== Homo sapiens C-terminal-binding protein 1 (CTBP1) (entries 1 to 242 of 971) ==

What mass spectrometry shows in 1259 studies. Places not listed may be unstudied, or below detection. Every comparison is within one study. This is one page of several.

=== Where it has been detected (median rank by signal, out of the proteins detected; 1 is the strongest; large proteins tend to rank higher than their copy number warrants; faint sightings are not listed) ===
IMR-90 cells: no. 210 of 7500 (1 study)
AGS cells: no. 350 of 5300 (3 studies, 350 to 710)
medulloblastoma tumor: no. 480 of 8300 (1 study)
SEM cells: no. 520 of 8100 (1 study)
thyroid: no. 290 of 1900 (1 study)
MAST109 cells: no. 640 of 8700 (1 study)
CD34+ hematopoietic stem/progenitor cells: no. 590 of 7000 (1 study)
KG-1a cells: no. 560 of 6000 (1 study)
medulloblastoma: no. 640 of 7700 (2 studies, 460 to 820)
Mast97 cells: no. 690 of 8700 (1 study)
HD-MB03 cells: no. 490 of 4300 (2 studies, 190 to 800)
lymphoma cell lines: no. 730 of 9100 (1 study)
cortical plate: no. 400 of 2600 (1 study)
peripheral blood AML blasts: no. 590 of 5500 (1 study)
gastric tumor tissue: no. 310 of 1500 (1 study)
EGI-1 cells: no. 610 of 5800 (1 study)
KCNR cells: no. 770 of 8700 (1 study)
chronic lymphocytic leukemia cells: no. 510 of 3800 (3 studies, 500 to 830)
brain parenchyma: no. 200 of 570 (1 study)
cerebellum: no. 520 of 3700 (5 studies, 340 to 640)
patient-derived tumoroids: no. 700 of 6600 (1 study)
stem cell-derived islets: no. 610 of 4700 (1 study)
Purkinje cells: no. 530 of 3400 (1 study)
perirhinal cortex: no. 640 of 4900 (1 study)
pluripotent stem cell-derived neurons: no. 580 of 4100 (1 study)
thymus: no. 510 of 3100 (1 study)
EA.hy926 cells: no. 820 of 7900 (2 studies, 640 to 990)
SKM-1 cells: no. 710 of 6000 (1 study)
kidney organoids: no. 570 of 3800 (2 studies, 550 to 600)
frontal cortex: no. 560 of 3500 (6 studies, 420 to 790)
brainstem organoids: no. 530 of 3000 (1 study)
KM12C cells: no. 800 of 6800 (1 study)
iPSC-derived dopaminergic neurons: no. 920 of 8800 (1 study)
Merkel cell carcinoma xenograft tumor (Homo sapiens with Mus musculus): no. 1000 of 11000 (1 study)
NCI-H660 cells: no. 960 of 9500 (1 study)
naive T cells: no. 730 of 5400 (1 study)
premotor cortex: no. 610 of 3700 (1 study)
hippocampal graft (Homo sapiens with Mus musculus): no. 880 of 7600 (1 study)
pancreatic islets: no. 690 of 4700 (3 studies, 660 to 1200)
cerebral cortex: no. 680 of 4600 (6 studies, 290 to 810)
ME-1 cells: no. 770 of 5800 (1 study)
gastric tumor tissue immune cells: no. 410 of 1600 (1 study)
neural stem cells: no. 940 of 8400 (2 studies, 420 to 1500)
cerebral organoids: no. 760 of 5400 (9 studies, middle half 680 to 1500)
ML-2 cells: no. 790 of 5800 (1 study)
EOL-1 cells: no. 800 of 5900 (1 study)
EBC-1 cells: no. 760 of 5000 (2 studies, 100 to 1400)
RMG-1 cells: no. 550 of 2500 (1 study)
pluripotent stem cells: no. 830 of 5600 (1 study)
peripheral blood mononuclear cells: no. 850 of 5900 (5 studies, 510 to 1600)
embryoid bodies: no. 940 of 7200 (1 study)
VCaP cells: no. 880 of 6300 (2 studies, 800 to 960)
SCaBER cells: no. 820 of 5400 (1 study)
jejunal enteroids: no. 920 of 6700 (1 study)
SET-2 cells: no. 880 of 5900 (1 study)
KM12SM cells: no. 940 of 6700 (1 study)
peripheral blood leukemia cells: no. 870 of 5600 (3 studies, 680 to 950)
midbrain organoids: no. 770 of 4400 (2 studies, 530 to 1000)
HSC-6 cells: no. 660 of 3200 (1 study)
KARPAS-45 cells: no. 680 of 3400 (1 study)
memory T cells: no. 870 of 5500 (1 study)
liver sinusoidal endothelial cells: no. 970 of 6800 (1 study)
cultured cancer cells: no. 1100 of 8300 (1 study)
NB4 cells: no. 830 of 4900 (2 studies, 650 to 1000)
LX-2 cells: no. 1000 of 7300 (2 studies)
dentate gyrus: no. 840 of 4900 (1 study)
teratoma: no. 710 of 3400 (1 study)
OPM-2 cells: no. 1100 of 8100 (1 study)
B cells: no. 660 of 2900 (3 studies, 60 to 1900)
lentoid bodies: no. 1200 of 8700 (1 study)
SU.86.86 cells: no. 1100 of 7900 (1 study)
choroid plexus organoids: no. 990 of 6300 (1 study)
iPSC-derived retinal pigment epithelium: no. 1100 of 7600 (1 study)
KM12 cells: no. 1000 of 6700 (1 study)
D283 Med cells: no. 1200 of 9600 (1 study)
SW620 cells: no. 1000 of 6500 (5 studies, 740 to 2000)
trophectoderm-like cells: no. 1200 of 8600 (1 study)
JeKo-1 cells: no. 950 of 5500 (1 study)
dorsolateral prefrontal cortex: no. 680 of 2800 (1 study)
Mono-Mac-6 cells: no. 1000 of 6000 (1 study)
pheochromocytoma cells: no. 780 of 3600 (1 study)
CD4+ CAR-T cells: no. 930 of 5100 (1 study)
TT cells: no. 1200 of 8100 (1 study)
iPSC-derived midbrain progenitor cells: no. 1100 of 6700 (1 study)
MM6 cells: no. 1000 of 5900 (1 study)
entorhinal cortex: no. 910 of 4800 (1 study)
occipital cortex: no. 820 of 3800 (1 study)
patient-derived glioblastoma cells: no. 860 of 4100 (1 study)
iPSC-derived myoblasts: no. 1000 of 5700 (1 study)
induced regulatory T cells: no. 800 of 3500 (1 study)
PSN1 cells: no. 1300 of 8900 (1 study)
OCI-AML5 cells: no. 1000 of 5900 (1 study)
iPSC-derived cardiac cells: no. 1100 of 6800 (1 study)
prostate cancer organoids: no. 1200 of 7100 (1 study)
Ewing sarcoma cells: no. 1200 of 7300 (1 study)
CD4+CCR6+ T cells: no. 970 of 5000 (1 study)
U251 cells: no. 1000 of 5400 (3 studies, 880 to 1000)
Huh7 cells (Homo sapiens with SARS coronavirus): no. 1100 of 6500 (1 study)
middle temporal gyrus: no. 790 of 3200 (1 study)
HEK293A cells: no. 920 of 4400 (1 study)
activated CD4+ T cells: no. 820 of 3400 (1 study)
cortical neurons: no. 650 of 2200 (1 study)
Ishikawa cells: no. 1000 of 5400 (2 studies, 560 to 1500)
enteroids: no. 1100 of 6300 (1 study)
hippocampus: no. 900 of 4100 (4 studies, 590 to 1200)
HPB-ALL cells: no. 800 of 3200 (1 study)
cortical organoids: no. 980 of 4900 (4 studies, 500 to 1500)
HT-29 cells: no. 1200 of 7500 (5 studies, 990 to 2100)
LOUCY cells: no. 850 of 3600 (1 study)
Flp-In 293 cells: no. 1200 of 7700 (1 study)
GAMG cells: no. 1200 of 7000 (2 studies, 1100 to 1300)
naive B cells: no. 820 of 3300 (2 studies, 600 to 1000)
SCC-25 cells: no. 820 of 3300 (1 study)
articular chondrocytes: no. 1200 of 7200 (1 study)
ventricular zone: no. 730 of 2600 (1 study)
BJ-5ta cells: no. 1200 of 6400 (1 study)
olfactory bulb: no. 790 of 3000 (2 studies, 560 to 1000)
brain: no. 960 of 4500 (4 studies, 800 to 1000)
CD8+ CAR-T cells: no. 1200 of 6400 (1 study)
Huh7 cells (Homo sapiens with MERS coronavirus): no. 1200 of 6900 (1 study)
temporal cortex: no. 1000 of 4800 (2 studies, 990 to 1000)
PL-21 cells: no. 1100 of 5700 (1 study)
prefrontal cortex: no. 590 of 1600 (3 studies, 410 to 1100)
SD-1 cells: no. 1100 of 5700 (1 study)
iPSC-derived podocytes: no. 850 of 3400 (1 study)
neurons: no. 1100 of 5800 (1 study)
LS180 cells: no. 1500 of 11000 (1 study)
CD34+ bone marrow cells: no. 940 of 4100 (1 study)
induced neurons: no. 1100 of 5900 (5 studies, 380 to 2900)
differentiated neural progenitor cells: no. 1100 of 5900 (1 study)
H4 cells: no. 1100 of 5100 (1 study)
LGG275 astrocytoma cells: no. 1100 of 5300 (1 study)
SCC13 cells: no. 970 of 4400 (1 study)
ALL-SIL cells: no. 850 of 3300 (1 study)
Jurkat cells: no. 1200 of 6200 (17 studies, middle half 910 to 1400)
CA1 region of hippocampus: no. 1100 of 5300 (1 study)
PeTa cells: no. 900 of 3700 (1 study)
breast: no. 1100 of 5900 (3 studies, 1000 to 3300)
RS4;11 cells: no. 1100 of 5800 (1 study)
Tig120 fibroblasts: no. 880 of 3500 (1 study)
LP-1 cells: no. 1400 of 8100 (1 study)
H1299 cells: no. 1300 of 7300 (3 studies, 880 to 2900)
A2780 cells: no. 1200 of 6100 (4 studies, 770 to 1600)
CD3+ T cells: no. 840 of 3100 (1 study)
jejunal enterocytes: no. 1200 of 6200 (1 study)
bone marrow: no. 940 of 3800 (2 studies, 900 to 990)
amygdala: no. 630 of 1700 (1 study)
SK-N-SH cells (Homo sapiens with Severe acute respiratory syndrome coronavirus 2): no. 1000 of 4600 (1 study)
HL-60 cells: no. 1000 of 4600 (6 studies, 750 to 2100)
bronchoalveolar lavage fluid: no. 1100 of 4600 (1 study)
iPSC-derived midbrain dopaminergic neurons: no. 1300 of 6800 (2 studies, 720 to 1900)
Huh7 xenograft tumor (Homo sapiens with Mus musculus): no. 1000 of 4400 (1 study)
thyroid gland: no. 990 of 4000 (3 studies, 830 to 1200)
transplanted colon organoids: no. 1100 of 4700 (1 study)
intestinal epithelial cell monolayers: no. 1200 of 5500 (1 study)
intervertebral disc: no. 590 of 1400 (1 study)
sensorimotor cortex: no. 900 of 3200 (1 study)
UT-7 cells: no. 1200 of 5900 (1 study)
MO3.13 cells: no. 650 of 1700 (3 studies, 620 to 840)
substantia nigra: no. 1100 of 4800 (3 studies, 640 to 1200)
gastric tumor stroma: no. 620 of 1500 (1 study)
MNT-1 cells: no. 1200 of 5800 (2 studies, 1000 to 1400)
skin tumor: no. 1300 of 6500 (1 study)
SIG-M5 cells: no. 1200 of 5800 (1 study)
temporal lobe: no. 980 of 3800 (1 study)
epidermis: no. 790 of 2400 (2 studies, 510 to 1100)
KG-1 cells: no. 1200 of 6000 (1 study)
SK-N-BE(2) cells: no. 1300 of 6600 (2 studies, 1100 to 1500)
A431 cells: no. 1400 of 7900 (3 studies, 960 to 2300)
P12-ICHIKAWA cells: no. 920 of 3300 (1 study)
colon organoids: no. 930 of 3300 (3 studies, 910 to 1300)
HEL cells: no. 1200 of 5500 (1 study)
acute myeloid leukemia cells: no. 1100 of 4300 (1 study)
medial ganglionic eminence: no. 440 of 760 (1 study)
luminal progenitor cells: no. 1200 of 5800 (1 study)
lateral ganglionic eminence: no. 450 of 770 (1 study)
OVCAR-3 cells: no. 1500 of 8700 (2 studies, 1300 to 1700)
Burkitt lymphoma tumor: no. 1100 of 4900 (1 study)
cerebellar cortex: no. 550 of 1100 (2 studies, 460 to 630)
jejunal mucosa: no. 1300 of 6400 (1 study)
SW1463 cells: no. 1500 of 8600 (1 study)
neural progenitor cells: no. 1000 of 4000 (6 studies, 820 to 1700)
diffuse intrinsic pontine glioma cells: no. 840 of 2600 (1 study)
iPSC-derived neurons: no. 1300 of 6600 (5 studies, 450 to 5600)
HEL92.1.7 cells: no. 1300 of 5800 (1 study)
PLB-985 cells: no. 1300 of 5900 (1 study)
brain organoids (Homo sapiens with Oropouche virus): no. 1200 of 5200 (1 study)
PNT1A cells: no. 1200 of 5300 (1 study)
low-density neutrophils: no. 950 of 3200 (1 study)
brain microvascular endothelial cells: no. 1200 of 4900 (5 studies, 1000 to 2900)
MV4-11 cells: no. 1300 of 6300 (6 studies, 660 to 1900)
monocytes (Homo sapiens with Zika virus): no. 890 of 2800 (1 study)
WaGa cells (Homo sapiens with Merkel cell polyomavirus): no. 1100 of 4200 (1 study)
umbilical cord blood: no. 780 of 2200 (1 study)
cerebellar white matter: no. 500 of 890 (1 study)
BT-474 cells: no. 1300 of 5800 (4 studies, 690 to 2900)
double-positive cells: no. 1300 of 5800 (1 study)
conventional CD4+ T cells: no. 920 of 3000 (1 study)
colon cancer cells: no. 1300 of 6100 (1 study)
HK-2 cells: no. 1200 of 4600 (2 studies, 660 to 1600)
AML cells: no. 1300 of 5800 (4 studies, 810 to 2700)
skeletal muscle organoids: no. 520 of 920 (1 study)
retina: no. 1100 of 4100 (2 studies, 780 to 1400)
AC16 cells (Homo sapiens with Severe acute respiratory syndrome coronavirus 2): no. 1100 of 4400 (1 study)
subplate: no. 490 of 830 (1 study)
lymphoblastoid cells: no. 1000 of 3600 (2 studies, 820 to 1200)
CD4+ T cells: no. 1500 of 7700 (3 studies, 930 to 2100)
frontal lobe: no. 930 of 3000 (1 study)
tumor pericytes: no. 1300 of 5600 (1 study)
peripheral blood leukocytes: no. 1100 of 4100 (1 study)
MM.1S cells: no. 1300 of 5400 (7 studies, 900 to 2200)
SNU-475 cells: no. 550 of 1000 (1 study)
glioblastoma stem cells: no. 1000 of 3400 (1 study)
SUP-T1 cells: no. 890 of 2700 (2 studies, 820 to 970)
HK-2 cells (Homo sapiens with Severe acute respiratory syndrome coronavirus 2): no. 1100 of 4300 (1 study)
CCRF-CEM cells: no. 1000 of 3600 (1 study)
PL45 cells: no. 860 of 2500 (1 study)
WI-38 cells: no. 870 of 2500 (1 study)
hematopoietic stem cells: no. 1000 of 3500 (1 study)
striatum: no. 500 of 840 (1 study)
colorectal adenoma: no. 1300 of 5200 (2 studies, 1100 to 1400)
gingival fibroblasts (Homo sapiens with Human alphaherpesvirus 1): no. 1300 of 5200 (1 study)
induced hepatocytes: no. 1300 of 5900 (1 study)
osteosarcoma cells: no. 1500 of 7100 (1 study)
MDA-MB-435 cells: no. 780 of 2000 (1 study)
1321N1 cells: no. 1800 of 11000 (1 study)
LNCaP cells: no. 1200 of 5000 (8 studies, middle half 970 to 1500)
ovarian tumor: no. 1500 of 7300 (3 studies, 1100 to 1600)
small airway: no. 900 of 2600 (1 study)
iPSC-derived cortical neurons: no. 1300 of 5500 (2 studies, 630 to 2000)
regulatory T cells: no. 980 of 3100 (1 study)
A673 cells: no. 1400 of 5900 (2 studies, 1100 to 1600)
RKO cells: no. 1300 of 5600 (8 studies, middle half 1300 to 1500)
urothelial tumor cells: no. 1100 of 3700 (1 study)
OCI-AML2 cells: no. 1300 of 5200 (2 studies, 1000 to 1500)
monocytes: no. 950 of 2800 (3 studies, 810 to 2300)
kidney tubules: no. 1300 of 5000 (1 study)
HMy2.C1R cells: no. 1600 of 7700 (1 study)
bone marrow mesenchymal stromal cells: no. 1200 of 4800 (2 studies, 780 to 1700)
LUHMES cells: no. 1200 of 4700 (2 studies, 860 to 1600)
CaOV3 cells: no. 1300 of 5000 (1 study)
AsPC-1 cells: no. 1100 of 4000 (3 studies, 950 to 2000)